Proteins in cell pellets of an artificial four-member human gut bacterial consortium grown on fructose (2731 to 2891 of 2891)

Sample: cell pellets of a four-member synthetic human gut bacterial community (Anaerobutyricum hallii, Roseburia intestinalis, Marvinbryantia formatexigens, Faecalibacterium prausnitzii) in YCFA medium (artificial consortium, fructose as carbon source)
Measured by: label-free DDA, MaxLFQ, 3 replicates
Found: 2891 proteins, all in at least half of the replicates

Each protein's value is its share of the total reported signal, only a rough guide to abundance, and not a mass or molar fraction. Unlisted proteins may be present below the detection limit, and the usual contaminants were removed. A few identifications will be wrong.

WP_005936193.1 amino acid ABC transporter permease from Faecalibacterium prausnitzii; 10 ppm, found in 2 of 3
WP_005934460.1 sodium-dependent transporter from Faecalibacterium prausnitzii; 9.9 ppm, found in 2 of 3
WP_006856218.1 gamma carbonic anhydrase family protein from Roseburia intestinalis; 9.9 ppm
EET60969.1 hypothetical protein BRYFOR_07036 from Marvinbryantia formatexigens; 9.9 ppm, found in 2 of 3
EET58228.1 ABC transporter, ATP-binding protein from Marvinbryantia formatexigens; 9.9 ppm, found in 2 of 3
WP_099357211.1 adenine deaminase from Faecalibacterium prausnitzii; 9.9 ppm, found in 2 of 3
WP_006859372.1 ATP-binding protein from Roseburia intestinalis; 9.8 ppm, found in 2 of 3
EET61947.1 hypothetical protein BRYFOR_06141 from Marvinbryantia formatexigens; 9.8 ppm
WP_006855631.1 response regulator from Roseburia intestinalis; 9.8 ppm, found in 2 of 3
WP_134523254.1 YhgE/Pip domain-containing protein from Roseburia intestinalis; 9.7 ppm, found in 2 of 3
EET61235.1 HflC protein from Marvinbryantia formatexigens; 9.7 ppm, found in 2 of 3
WP_006856737.1 glycosyltransferase from Roseburia intestinalis; 9.7 ppm, found in 2 of 3
WP_006856975.1 HlyC/CorC family transporter from Roseburia intestinalis; 9.6 ppm, found in 2 of 3
WP_005929359.1 [cytidine(C)-cytidine(C)-adenosine (A)]-adding enzyme from Faecalibacterium prausnitzii; 9.5 ppm, found in 2 of 3
WP_006859677.1 hypothetical protein; 9.5 ppm, found in 2 of 3
WP_096239388.1 carbamoyl-phosphate synthase large subunit from Anaerobutyricum hallii; 9.5 ppm, found in 2 of 3
WP_006858259.1 DUF1836 domain-containing protein from Roseburia intestinalis; 9.5 ppm, found in 2 of 3
WP_015560429.1 hypothetical protein from Roseburia intestinalis; 9.5 ppm
WP_096239413.1 DUF4366 domain-containing protein from Anaerobutyricum hallii; 9.4 ppm, found in 2 of 3
WP_082210792.1 DNA repair protein RadA from Faecalibacterium prausnitzii; 9.3 ppm, found in 2 of 3
WP_021907586.1 Asp23/Gls24 family envelope stress response protein; 9.1 ppm, found in 2 of 3
WP_006857143.1 Cof-type HAD-IIB family hydrolase from Roseburia intestinalis; 9.1 ppm, found in 2 of 3
WP_006857122.1 DEAD/DEAH box helicase family protein from Roseburia intestinalis; 9 ppm
WP_006858901.1 CBS domain-containing protein from Roseburia intestinalis; 9 ppm, found in 2 of 3
EET61446.1 ABC transporter, permease protein from Marvinbryantia formatexigens; 9 ppm, found in 2 of 3
WP_035394656.1 ATP-dependent DNA helicase from Faecalibacterium prausnitzii; 9 ppm, found in 2 of 3
WP_005928711.1 phosphoenolpyruvate--protein phosphotransferase from Faecalibacterium prausnitzii; 8.9 ppm, found in 2 of 3
WP_005934868.1 crossover junction endodeoxyribonuclease RuvC from Faecalibacterium prausnitzii; 8.9 ppm, found in 2 of 3
WP_005929841.1 BREX-1 system phosphatase PglZ type A from Faecalibacterium prausnitzii; 8.8 ppm, found in 2 of 3
WP_005936626.1 PTS sugar transporter subunit IIB from Faecalibacterium prausnitzii; 8.8 ppm, found in 2 of 3
WP_035394540.1 MarR family transcriptional regulator from Faecalibacterium prausnitzii; 8.8 ppm, found in 2 of 3
WP_118596998.1 DNA translocase FtsK from Roseburia intestinalis; 8.8 ppm, found in 2 of 3
EET58507.1 arginine repressor from Marvinbryantia formatexigens; 8.8 ppm, found in 2 of 3
WP_006855797.1 DUF4981 domain-containing protein from Roseburia intestinalis; 8.7 ppm
WP_005930187.1 cation transporter from Faecalibacterium prausnitzii; 8.6 ppm, found in 2 of 3
WP_005930084.1 glycoside hydrolase family 2 from Faecalibacterium prausnitzii; 8.6 ppm, found in 2 of 3
EET60992.1 glycosyl hydrolase family 3 N-terminal domain protein from Marvinbryantia formatexigens; 8.4 ppm, found in 2 of 3
WP_005936598.1 AAA family ATPase from Faecalibacterium prausnitzii; 8.4 ppm, found in 2 of 3
EET59309.1 preprotein translocase, SecG subunit from Marvinbryantia formatexigens; 8.4 ppm, found in 2 of 3
WP_015521301.1 YlbF family regulator from Roseburia intestinalis; 8.4 ppm, found in 2 of 3
WP_006856284.1 transcription-repair coupling factor from Roseburia intestinalis; 8.4 ppm
WP_134523330.1 AAA family ATPase from Roseburia intestinalis; 8.3 ppm
EET58945.1 hypothetical protein BRYFOR_09051 from Marvinbryantia formatexigens; 8.2 ppm, found in 2 of 3
WP_006859002.1 23S rRNA (uracil(1939)-C(5))-methyltransferase RlmD from Roseburia intestinalis; 7.9 ppm, found in 2 of 3
WP_099357175.1 sugar transferase from Faecalibacterium prausnitzii; 7.8 ppm, found in 2 of 3
WP_006856651.1 glycosyltransferase from Roseburia intestinalis; 7.8 ppm, found in 2 of 3
WP_005936657.1 DUF4869 domain-containing protein; 7.6 ppm, found in 2 of 3
WP_134523256.1 YhgE/Pip domain-containing protein from Roseburia intestinalis; 7.6 ppm, found in 2 of 3
WP_005934849.1 anaerobic ribonucleoside-triphosphate reductase activating protein from Faecalibacterium prausnitzii; 7.6 ppm, found in 2 of 3
WP_044998801.1 MMPL family transporter from Roseburia intestinalis; 7.6 ppm
WP_006856522.1 family 43 glycosylhydrolase from Roseburia intestinalis; 7.5 ppm
EET62908.1 PT repeat protein from Marvinbryantia formatexigens; 7.5 ppm
WP_006857766.1 beta-glucosidase from Roseburia intestinalis; 7.5 ppm
EET62876.1 hypothetical protein BRYFOR_05227 from Marvinbryantia formatexigens; 7.5 ppm, found in 2 of 3
WP_015561436.1 SsrA-binding protein SmpB from Roseburia intestinalis; 7.5 ppm, found in 2 of 3
WP_006855903.1 glucosyl transferase II from Roseburia intestinalis; 7.4 ppm
EET60271.1 putative phage tail component domain protein from Marvinbryantia formatexigens; 7.4 ppm, found in 2 of 3
WP_005932304.1 GntR family transcriptional regulator; 7.4 ppm
EET62080.1 thioredoxin from Marvinbryantia formatexigens; 7.4 ppm, found in 2 of 3
WP_005933177.1 hypothetical protein from Faecalibacterium prausnitzii; 7.2 ppm, found in 2 of 3
WP_005930211.1 nucleoside deaminase from Faecalibacterium prausnitzii; 7.2 ppm, found in 2 of 3
WP_096241213.1 DNA-directed RNA polymerase subunit beta'; 7.2 ppm
WP_005935624.1 SMC family ATPase from Faecalibacterium prausnitzii; 7.2 ppm
WP_044999528.1 hypothetical protein from Roseburia intestinalis; 7.2 ppm
WP_006858809.1 Dabb family protein from Roseburia intestinalis; 7.1 ppm, found in 2 of 3
WP_096240742.1 phosphoenolpyruvate--protein phosphotransferase from Anaerobutyricum hallii; 7.1 ppm, found in 2 of 3
EET62366.1 hypothetical protein BRYFOR_05399 from Marvinbryantia formatexigens; 7.1 ppm, found in 2 of 3
WP_005928946.1 DEAD/DEAH box helicase family protein from Faecalibacterium prausnitzii; 7.1 ppm, found in 2 of 3
WP_134523203.1 GTP-binding protein from Roseburia intestinalis; 7 ppm, found in 2 of 3
WP_096239873.1 glutamine synthetase type III from Anaerobutyricum hallii; 7 ppm, found in 2 of 3
WP_005934068.1 glycoside hydrolase family 2 from Faecalibacterium prausnitzii; 6.9 ppm, found in 2 of 3
WP_006858759.1 3-isopropylmalate dehydratase small subunit from Roseburia intestinalis; 6.9 ppm, found in 2 of 3
WP_006856946.1 helicase-exonuclease AddAB subunit AddA from Roseburia intestinalis; 6.9 ppm
WP_005934384.1 DNA mismatch repair protein MutS from Faecalibacterium prausnitzii; 6.9 ppm, found in 2 of 3
EET58904.1 S4 domain protein from Marvinbryantia formatexigens; 6.8 ppm
EET62906.1 efflux transporter, RND family, MFP subunit from Marvinbryantia formatexigens; 6.7 ppm, found in 2 of 3
EET59253.1 carbonate dehydratase from Marvinbryantia formatexigens; 6.5 ppm, found in 2 of 3
WP_005930997.1 ABC transporter permease from Faecalibacterium prausnitzii; 6.5 ppm, found in 2 of 3
WP_134523387.1 HAD-IA family hydrolase from Roseburia intestinalis; 6.5 ppm
WP_096239395.1 heavy metal translocating P-type ATPase from Anaerobutyricum hallii; 6.5 ppm
WP_006856499.1 HAMP domain-containing histidine kinase from Roseburia intestinalis; 6.3 ppm
WP_096240271.1 phosphoribosylformylglycinamidine synthase from Anaerobutyricum hallii; 6.3 ppm, found in 2 of 3
CS3D02G167800.1; 6.3 ppm
EET62387.1 DNA-binding helix-turn-helix protein from Marvinbryantia formatexigens; 6.3 ppm, found in 2 of 3
EET59203.1 ATP-dependent chaperone protein ClpB from Marvinbryantia formatexigens; 6.3 ppm
WP_006857308.1 hybrid sensor histidine kinase/response regulator from Roseburia intestinalis; 6.2 ppm
EET61210.1 class II glutamine amidotransferase from Marvinbryantia formatexigens; 6.1 ppm
WP_005347562.1 DUF1667 domain-containing protein; 6 ppm, found in 2 of 3
EET58758.1 Hsp90 protein from Marvinbryantia formatexigens; 6 ppm, found in 2 of 3
WP_005928738.1 winged helix-turn-helix transcriptional regulator from Faecalibacterium prausnitzii; 6 ppm, found in 2 of 3
WP_006858061.1 YlxR family protein; 6 ppm, found in 2 of 3
WP_096238979.1 hydroxymethylbilane synthase from Anaerobutyricum hallii; 5.9 ppm, found in 2 of 3
EET58811.1 carbamoyl-phosphate synthase, large subunit from Marvinbryantia formatexigens; 5.8 ppm
WP_044999445.1 chromosome segregation protein SMC from Roseburia intestinalis; 5.7 ppm
WP_006857669.1 cell division topological specificity factor MinE; 5.5 ppm, found in 2 of 3
WP_006857469.1 hypothetical protein from Roseburia intestinalis; 5.5 ppm, found in 2 of 3
WP_099045443.1 DUF2953 domain-containing protein from Faecalibacterium prausnitzii; 5.5 ppm, found in 2 of 3
WP_099357289.1 LuxR family transcriptional regulator from Faecalibacterium prausnitzii; 5.5 ppm, found in 2 of 3
WP_096241307.1 glycogen/starch/alpha-glucan phosphorylase; 5.4 ppm, found in 2 of 3
WP_044999175.1 RNA-binding S4 domain-containing protein from Roseburia intestinalis; 5.4 ppm, found in 2 of 3
WP_005932779.1 DUF951 domain-containing protein from Faecalibacterium prausnitzii; 5.4 ppm
WP_005931356.1 ABC transporter ATP-binding protein from Faecalibacterium prausnitzii; 5.3 ppm, found in 2 of 3
WP_005930240.1 N-domain protein, SNF2 family from Faecalibacterium prausnitzii; 5.3 ppm, found in 2 of 3
EET62093.1 shikimate kinase from Marvinbryantia formatexigens; 5.3 ppm, found in 2 of 3
WP_006856068.1 YgiQ family radical SAM protein from Roseburia intestinalis; 5.2 ppm, found in 2 of 3
WP_005930169.1 transcription-repair coupling factor from Faecalibacterium prausnitzii; 5.1 ppm, found in 2 of 3
WP_096240932.1 leucine--tRNA ligase; 5.1 ppm
EET62448.1 hypothetical protein BRYFOR_05483 from Marvinbryantia formatexigens; 5.1 ppm
CS7B02G350400.1; 5.1 ppm, found in 2 of 3
WP_044999379.1 MMPL family transporter from Roseburia intestinalis; 5 ppm
WP_021907262.1 dihydroxy-acid dehydratase; 5 ppm, found in 2 of 3
EET60724.1 hypothetical protein BRYFOR_07186 from Marvinbryantia formatexigens; 5 ppm, found in 2 of 3
WP_096239018.1 6-carboxytetrahydropterin synthase from Anaerobutyricum hallii; 4.9 ppm, found in 2 of 3
EET61272.1 glycosyl hydrolase family 3 N-terminal domain protein from Marvinbryantia formatexigens; 4.9 ppm, found in 2 of 3
WP_096239010.1 threonine--tRNA ligase from Anaerobutyricum hallii; 4.8 ppm, found in 2 of 3
EET61116.1 hypothetical protein BRYFOR_06761 from Marvinbryantia formatexigens; 4.8 ppm, found in 2 of 3
WP_006856175.1 ABC transporter permease from Roseburia intestinalis; 4.8 ppm, found in 2 of 3
WP_006855901.1 hypothetical protein from Roseburia intestinalis; 4.5 ppm, found in 2 of 3
WP_035393781.1 hypothetical protein from Faecalibacterium prausnitzii; 4.5 ppm, found in 2 of 3
CS2B02G181600.1; 4.5 ppm, found in 2 of 3
WP_006858585.1 AAA family ATPase from Roseburia intestinalis; 4.5 ppm, found in 2 of 3
WP_035393724.1 DNA translocase FtsK from Faecalibacterium prausnitzii; 4.5 ppm, found in 2 of 3
EET62330.1 hypothetical protein BRYFOR_05363 from Marvinbryantia formatexigens; 4.4 ppm, found in 2 of 3
EET60600.1 putative excinuclease ABC, A subunit from Marvinbryantia formatexigens; 4.4 ppm, found in 2 of 3
EET59506.1 Tex-like protein N-terminal domain protein from Marvinbryantia formatexigens; 4.3 ppm, found in 2 of 3
WP_035393239.1 ribonuclease P protein component from Faecalibacterium prausnitzii; 4.2 ppm, found in 2 of 3
WP_005934593.1 GNAT family N-acetyltransferase from Faecalibacterium prausnitzii; 4.1 ppm, found in 2 of 3
WP_002593556.1 helix-turn-helix transcriptional regulator; 4.1 ppm, found in 2 of 3
EET62235.1 ATP-dependent metallopeptidase HflB from Marvinbryantia formatexigens; 4.1 ppm, found in 2 of 3
CS4B02G017600.1; 4 ppm, found in 2 of 3
WP_005928455.1 DUF624 domain-containing protein from Faecalibacterium prausnitzii; 4 ppm, found in 2 of 3
EET58603.1 glycosyl hydrolase family 2, sugar binding domain protein from Marvinbryantia formatexigens; 3.9 ppm
EET60062.1 penicillin-binding protein, transpeptidase domain protein from Marvinbryantia formatexigens; 3.8 ppm, found in 2 of 3
WP_005932362.1 peptidase from Faecalibacterium prausnitzii; 3.8 ppm, found in 2 of 3
WP_006857075.1 HAMP domain-containing histidine kinase from Roseburia intestinalis; 3.8 ppm
EET62781.1 glycosyl hydrolase, family 31 from Marvinbryantia formatexigens; 3.6 ppm, found in 2 of 3
WP_134523382.1 diguanylate cyclase from Roseburia intestinalis; 3.4 ppm, found in 2 of 3
EET61285.1 peptidase M16 inactive domain protein, partial from Marvinbryantia formatexigens; 3.4 ppm, found in 2 of 3
WP_006856514.1 esterase from Roseburia intestinalis; 3.3 ppm, found in 2 of 3
WP_021907531.1 S-ribosylhomocysteine lyase from Anaerobutyricum hallii; 3.3 ppm, found in 2 of 3
WP_096240951.1 valine--tRNA ligase from Anaerobutyricum hallii; 3.3 ppm, found in 2 of 3
WP_005934101.1 response regulator from Faecalibacterium prausnitzii; 3.1 ppm, found in 2 of 3
WP_096238879.1 lysine--tRNA ligase; 3 ppm, found in 2 of 3
WP_006857003.1 cytochrome c biogenesis protein from Roseburia intestinalis; 3 ppm, found in 2 of 3
EET59681.1 glycosyl hydrolase family 38 N-terminal domain protein from Marvinbryantia formatexigens; 3 ppm, found in 2 of 3
WP_005932260.1 GTP-binding protein from Faecalibacterium prausnitzii; 2.7 ppm, found in 2 of 3
WP_005935321.1 MMPL family transporter from Faecalibacterium prausnitzii; 2.7 ppm, found in 2 of 3
WP_005934311.1 DNA polymerase III subunit alpha from Faecalibacterium prausnitzii; 2.6 ppm, found in 2 of 3
WP_006857954.1 diguanylate cyclase from Roseburia intestinalis; 2.6 ppm, found in 2 of 3
WP_006856783.1 TIGR02680 family protein from Roseburia intestinalis; 2.5 ppm, found in 2 of 3
WP_006856674.1 hypothetical protein from Roseburia intestinalis; 2.5 ppm, found in 2 of 3
WP_147585143.1 glutamate synthase large subunit from Faecalibacterium prausnitzii; 2.4 ppm, found in 2 of 3
WP_021906354.1 glutamate synthase large subunit; 2.3 ppm, found in 2 of 3
WP_134523396.1 ATP-dependent nuclease from Roseburia intestinalis; 2.2 ppm, found in 2 of 3
WP_035394986.1 DEAD/DEAH box helicase from Faecalibacterium prausnitzii; 2.2 ppm, found in 2 of 3
WP_006858739.1 DNA topoisomerase III from Roseburia intestinalis; 2.1 ppm, found in 2 of 3
WP_005936124.1 DEAD/DEAH box helicase from Faecalibacterium prausnitzii; 2 ppm, found in 2 of 3
WP_005929521.1 DEAD/DEAH box helicase family protein from Faecalibacterium prausnitzii; 1.9 ppm, found in 2 of 3
WP_006857781.1 membrane protein from Roseburia intestinalis; 1.7 ppm, found in 2 of 3
WP_005933863.1 PolC-type DNA polymerase III from Faecalibacterium prausnitzii; 1.7 ppm, found in 2 of 3
WP_006856685.1 sugar transferase from Roseburia intestinalis; 1.6 ppm, found in 2 of 3